Mus musculus Gpx4, Phospholipid hydroperoxide glutathione peroxidase GPX4 (entries 1 to 242 of 485)

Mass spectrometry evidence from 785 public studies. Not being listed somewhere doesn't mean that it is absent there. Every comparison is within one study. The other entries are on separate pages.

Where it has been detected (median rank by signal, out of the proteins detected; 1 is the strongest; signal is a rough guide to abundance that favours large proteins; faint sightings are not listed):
testis | #87 of 4800 (10 studies, middle half 36 to 450)
round spermatids | #120 of 6100 (2 studies, 38 to 200)
sperm | #200 of 4200 (3 studies, 86 to 380)
glomeruli | #430 of 9700 (1 study)
peritoneal mast cells | #330 of 4700 (1 study)
peritoneal macrophages | #430 of 6800 (1 study)
gonadal white adipocytes | #550 of 7600 (1 study)
gonadal adipose tissue | #510 of 6400 (1 study)
adipose tissue | #540 of 6500 (1 study)
brown adipose tissue | #410 of 3800 (12 studies, middle half 260 to 570)
rod photoreceptors | #220 of 1100 (1 study)
kidney glomerulus | #660 of 8800 (1 study)
visceral adipose tissue | #580 of 6300 (2 studies, 230 to 930)
epididymal white adipose tissue | #520 of 4800 (5 studies, 440 to 950)
left atrium | #580 of 5300 (2 studies, 240 to 920)
neural retina | #660 of 6200 (2 studies, 530 to 800)
subcutaneous adipose tissue | #670 of 6200 (2 studies, 250 to 1100)
right atrium | #660 of 5500 (2 studies, 270 to 1000)
kidney | #610 of 4600 (27 studies, middle half 550 to 680)
left ventricle | #630 of 4700 (6 studies, 260 to 1100)
subcutaneous white adipose tissue | #720 of 6100 (3 studies, 270 to 760)
quadriceps muscle | #520 of 3100 (3 studies, 420 to 630)
reticulocytes | #420 of 2000 (1 study)
right ventricle | #650 of 4800 (4 studies, 260 to 730)
splenic red pulp macrophages | #760 of 6400 (1 study)
kidney tubules | #750 of 6100 (2 studies, 670 to 840)
ventral tegmental area | #560 of 3200 (1 study)
alveolar type 2 cells | #620 of 3700 (1 study)
retina | #560 of 3100 (15 studies, middle half 500 to 830)
gastrocnemius muscle | #570 of 3100 (6 studies, 460 to 740)
jejunum | #760 of 5400 (3 studies, 360 to 1100)
γδT17 cells | #820 of 6100 (1 study)
thalamus | #760 of 5200 (2 studies, 690 to 840)
extensor digitorum longus muscle | #620 of 3400 (2 studies, 550 to 690)
brainstem | #760 of 5000 (2 studies, 440 to 1100)
nucleus pulposus | #710 of 4300 (1 study)
cultured microglia | #920 of 7000 (1 study)
cortical astrocytes | #890 of 6500 (1 study)
peritoneal exudate cells | #770 of 4700 (1 study)
glomerulus | #730 of 4200 (5 studies, 530 to 960)
back skin dermis | #500 of 1900 (1 study)
liver-recruited macrophages | #780 of 4600 (1 study)
lens fiber cells | #550 of 2300 (1 study)
heart | #700 of 3600 (33 studies, middle half 500 to 900)
stomach | #1000 of 7700 (3 studies, 630 to 1700)
thymus | #1000 of 7800 (3 studies, 830 to 1200)
blood myeloid cells | #920 of 6000 (1 study)
bronchoalveolar lavage fluid | #530 of 1900 (2 studies, 380 to 670)
ear dermis | #540 of 2000 (1 study)
astrocytes | #1000 of 6800 (2 studies, 590 to 1400)
CD4+ T cells | #1000 of 6600 (8 studies, middle half 830 to 1300)
spleen | #960 of 6100 (13 studies, middle half 650 to 1300)
lung | #880 of 5000 (21 studies, middle half 690 to 1200)
spinal cord | #700 of 3300 (5 studies, 520 to 1200)
diaphragm | #980 of 6100 (1 study)
midbrain | #900 of 5100 (1 study)
intestine | #990 of 6000 (4 studies, 240 to 1500)
type II pneumocytes | #520 of 1600 (1 study)
blood progenitor cells | #1200 of 8300 (1 study)
pancreatic cancer organoids | #930 of 5100 (1 study)
dentate gyrus | #900 of 4700 (1 study)
tibialis anterior muscle | #580 of 1900 (4 studies, 450 to 850)
bone marrow | #880 of 4400 (4 studies, 770 to 1000)
germinal vesicle oocytes | #820 of 3800 (2 studies, 690 to 950)
hematopoietic progenitor cells | #1100 of 6600 (1 study)
sciatic nerve | #1100 of 6400 (5 studies, 840 to 1300)
intestinal epithelial cells | #1200 of 7300 (1 study)
blood basophils | #830 of 3700 (1 study)
muscle-tendon junction | #800 of 3400 (1 study)
microglia | #1000 of 5600 (10 studies, middle half 880 to 1100)
podocytes | #1000 of 5500 (2 studies, 670 to 1400)
thoracic aorta | #1300 of 7900 (1 study)
ML-1 cells | #1200 of 7000 (1 study)
cerebellum | #860 of 3600 (11 studies, middle half 800 to 1300)
soleus muscle | #950 of 4200 (7 studies, 640 to 1400)
heart left ventricle | #780 of 2900 (7 studies, 570 to 910)
T cells | #1200 of 6100 (3 studies, 920 to 1400)
activated splenocytes | #1100 of 5000 (1 study)
gastric epithelial cells | #980 of 4400 (1 study)
skeletal muscle | #860 of 3300 (15 studies, middle half 640 to 1100)
alveolar macrophages | #950 of 4000 (1 study)
cardiomyocytes | #950 of 3900 (2 studies, 450 to 1500)
cone photoreceptors | #510 of 1100 (1 study)
dorsal root ganglion | #1400 of 7900 (3 studies, 1300 to 1900)
calvaria | #1000 of 4600 (1 study)
blood plasma | #480 of 960 (3 studies, 210 to 1400)
pancreas | #1100 of 4800 (4 studies, 630 to 1900)
kidney cortex | #650 of 1700 (1 study)
lung adenocarcinoma cells | #1200 of 5500 (1 study)
tear fluid | #520 of 1100 (1 study)
mammary xenograft tumor (Homo sapiens with Mus musculus) | #1400 of 8100 (1 study)
forearm bone | #1300 of 6400 (1 study)
cardiac outflow tract | #1300 of 6200 (1 study)
natural killer cells | #1100 of 4600 (1 study)
lineage-negative bone marrow cells | #1000 of 4000 (1 study)
femur | #980 of 3700 (2 studies, 540 to 1400)
brain endothelial cells | #1100 of 4300 (5 studies, 730 to 1600)
preosteoclasts | #1200 of 5600 (1 study)
ovary | #1400 of 6900 (2 studies, 1300 to 1500)
leukemia stem cells | #1300 of 6100 (2 studies, 1200 to 1400)
kidney (Mus musculus with Mouse kidney parvovirus) | #750 of 2100 (1 study)
lung neutrophils | #1000 of 4000 (2 studies, 710 to 1400)
liver | #1200 of 4800 (87 studies, middle half 970 to 1500)
cerebral cortex | #1200 of 5000 (13 studies, middle half 1100 to 1400)
preCFU-E bone marrow progenitors | #1100 of 4400 (1 study)
heart infarct border zone | #900 of 2900 (1 study)
metaphase II oocytes | #680 of 1600 (1 study)
mast cells | #1400 of 6600 (1 study)
hippocampus | #1100 of 4200 (45 studies, middle half 860 to 1300)
flexor digitorum brevis muscle | #690 of 1700 (1 study)
primary neurons | #1200 of 5000 (2 studies, 62 to 2300)
calvarial osteoblasts | #1200 of 4800 (1 study)
CGR8 cells | #1300 of 6000 (1 study)
pluripotent stem cells | #1400 of 7000 (1 study)
head | #1300 of 5800 (1 study)
Th2 cells | #1500 of 7200 (2 studies, 1300 to 1600)
pelvis | #1300 of 6100 (1 study)
bone marrow neutrophils | #1100 of 3700 (4 studies, 580 to 1100)
corpus callosum | #1200 of 5100 (2 studies, 1000 to 1500)
caudate putamen | #660 of 1500 (1 study)
preMegE bone marrow progenitors | #1100 of 4200 (1 study)
medial forebrain bundle | #670 of 1500 (1 study)
peripheral nerve | #950 of 2900 (1 study)
prefrontal cortex | #1300 of 5600 (4 studies, 520 to 2000)
CD8+ T cells | #1400 of 6500 (15 studies, middle half 1200 to 1900)
gonadal white adipose tissue | #570 of 1000 (1 study)
liver sinusoidal endothelial cells | #1400 of 6500 (1 study)
lung fibroblasts | #1500 of 7100 (1 study)
mammary tumor cells | #930 of 2800 (2 studies, 640 to 1200)
cortex | #1000 of 3400 (4 studies, 910 to 1300)
rectus femoris muscle | #930 of 2700 (1 study)
tenocytes | #1400 of 6200 (1 study)
NCU10K cells | #1100 of 3600 (1 study)
striatum | #1300 of 5100 (9 studies, middle half 1000 to 1500)
large intestine | #1600 of 7300 (1 study)
oocytes and preimplantation embryos | #930 of 2600 (1 study)
hepatocytes | #1300 of 4900 (4 studies, 520 to 1500)
hippocampal neurons | #1600 of 7300 (2 studies, 1500 to 1700)
lens | #1000 of 3100 (2 studies, 970 to 1100)
small intestine | #1400 of 6000 (2 studies, 1300 to 1500)
aorta | #1200 of 4000 (4 studies, 990 to 1600)
embryonic stem cells | #1300 of 5000 (25 studies, middle half 910 to 1900)
skeletal muscle fibers | #800 of 1800 (1 study)
Hoxb8-derived macrophages | #1300 of 5100 (2 studies, 1200 to 1400)
Purkinje cells | #970 of 2600 (1 study)
mesangial cells | #1100 of 3500 (1 study)
brain | #1300 of 4400 (46 studies, middle half 950 to 1400)
muscle | #1100 of 3500 (2 studies, 1000 to 1200)
cortico-hippocampal neurons | #1200 of 3800 (1 study)
C2C12 myotubes | #1200 of 3800 (3 studies, 620 to 4200)
spleen T cells | #1100 of 3300 (1 study)
neural progenitor cells | #1300 of 4600 (2 studies, 1200 to 1400)
MII oocytes | #1400 of 5200 (3 studies, 1400 to 2200)
lymph node T cells | #1600 of 7000 (1 study)
marginal zone B cells | #1400 of 4900 (1 study)
splenic marginal zone B cells | #1400 of 4900 (1 study)
naive CD8+ T cells | #1300 of 4700 (2 studies, 1200 to 1500)
hypothalamus | #1200 of 3900 (9 studies, middle half 1000 to 1600)
cytotoxic T cells | #1600 of 6600 (5 studies, 1400 to 1800)
embryo | #1500 of 5400 (2 studies, 1400 to 1500)
skin | #1500 of 5400 (2 studies, 1400 to 1600)
tendon | #1100 of 3000 (2 studies, 990 to 1200)
BV-2 cells | #1600 of 6200 (3 studies, 940 to 3100)
forebrain | #1400 of 4700 (2 studies, 1200 to 1500)
2-cell embryo | #870 of 1800 (2 studies, 620 to 1100)
bEnd.3 cells | #1500 of 5300 (2 studies, 1300 to 1600)
MutuDC cells | #1600 of 6400 (1 study)
bone marrow pro/pre-B cells | #1300 of 4200 (1 study)
AML cells | #1600 of 5600 (1 study)
synovial fluid | #920 of 2000 (1 study)
bone marrow-derived dendritic cells | #1100 of 2900 (2 studies, 970 to 1300)
pancreatic epithelial cells | #1500 of 5400 (1 study)
spleen B cells | #1600 of 5900 (2 studies, 1500 to 1800)
pancreatic cancer cells | #1800 of 7100 (1 study)
cornea | #710 of 1100 (1 study)
prostate | #1200 of 3100 (2 studies, 1100 to 1300)
medial prefrontal cortex | #1100 of 2400 (1 study)
T-cell blasts | #1400 of 4100 (1 study)
cortical cultures (Mus musculus with Human alphaherpesvirus 1) | #1400 of 4100 (1 study)
paw skin | #1800 of 6900 (2 studies, 1700 to 1900)
posterior presomitic mesoderm | #1900 of 7400 (1 study)
IMG microglial cells | #1900 of 7700 (2 studies, 1800 to 2000)
bone marrow-derived macrophages | #1700 of 6200 (8 studies, middle half 1600 to 2000)
triceps brachii muscle | #980 of 2000 (1 study)
glomerular endothelial cells | #1400 of 4000 (1 study)
morula | #1300 of 3300 (3 studies, 750 to 2300)
cortical GFP-negative cells | #1300 of 3200 (1 study)
1-cell embryo | #990 of 2000 (2 studies, 610 to 1400)
AML12 cells | #1400 of 4100 (3 studies, 1200 to 2000)
spermatocytes | #1900 of 7000 (1 study)
RAW264.7 cells | #1600 of 5100 (4 studies, 1400 to 2000)
bone marrow monocytes | #1400 of 4100 (1 study)
J774A.1 cells | #1700 of 5900 (1 study)
anterior presomitic mesoderm | #2000 of 7500 (1 study)
olfactory bulb | #1400 of 3600 (3 studies, 830 to 2200)
aortic root | #1100 of 2400 (1 study)
circle of Willis | #1400 of 4000 (1 study)
neocortex | #1600 of 5100 (1 study)
pancreatic islets | #1700 of 5700 (6 studies, 1200 to 3800)
8-cell embryo | #1100 of 2400 (3 studies, 910 to 2000)
neuroblastoma tumor | #2100 of 8200 (2 studies, 1500 to 2700)
cultured hippocampal neurons | #1500 of 4400 (1 study)
nucleus accumbens | #960 of 1700 (4 studies, 560 to 1100)
somites | #2000 of 7500 (1 study)
iKras PDAC cells | #1700 of 5100 (1 study)
frontal cortex | #1500 of 4200 (3 studies, 590 to 1600)
embryo head | #2000 of 7400 (1 study)
Neuro-2a cells | #2000 of 6900 (3 studies, 800 to 4000)
lacrimal gland | #910 of 1500 (1 study)
ileum | #1500 of 3800 (2 studies, 910 to 2000)
hepatoma cells | #2200 of 8600 (1 study)
spermatogonia | #1900 of 5900 (2 studies, 1500 to 2200)
late 2-cell embryo | #1700 of 5200 (2 studies, 1300 to 2200)
bone marrow inflammatory monocytes | #2000 of 6700 (1 study)
blastocyst | #1600 of 4200 (3 studies, 870 to 2800)
4-cell embryo | #1100 of 2000 (3 studies, 630 to 2100)
MIN6 cells | #1900 of 5600 (2 studies, 1400 to 2400)
reprogrammed hepatocytes | #1500 of 3800 (1 study)
cortical neurons | #1800 of 5400 (6 studies, 1200 to 2900)
cortical cultures | #1600 of 4200 (1 study)
hippocampal CA pyramidal cell layer | #1600 of 3800 (1 study)
late 1-cell embryo | #1800 of 5200 (2 studies, 1300 to 2300)
immortalized bone marrow-derived macrophages | #1600 of 3900 (4 studies, 1300 to 3000)
submandibular gland | #1600 of 3900 (1 study)
neural stem cells | #1600 of 4000 (3 studies, 1600 to 2000)
forepaw | #1100 of 1800 (1 study)
C2C12 cells | #2200 of 7200 (1 study)
primary myoblasts | #1900 of 5000 (2 studies, 1500 to 2200)
liver endothelial cells | #1700 of 4100 (1 study)
LLC cells | #2000 of 5500 (1 study)
embryonic fibroblasts | #2100 of 6400 (20 studies, middle half 1600 to 2600)
B16 cells | #2000 of 5600 (1 study)
Hepa 1-6 cells | #2100 of 6100 (2 studies, 1700 to 2500)
forebrain excitatory neurons | #1800 of 4700 (1 study)
oocytes | #1200 of 2000 (7 studies, 220 to 1500)
naive CD4+ T cells | #1600 of 3500 (2 studies, 1000 to 2200)
pericytes | #1900 of 5000 (1 study)
muscle stem cells | #2100 of 5900 (2 studies, 1500 to 2600)
spinal cord macrophages | #2500 of 8400 (1 study)
cecum | #1800 of 4200 (1 study)
lung tumor | #1900 of 5000 (2 studies, 1200 to 2600)
proximal colon | #2100 of 5900 (1 study)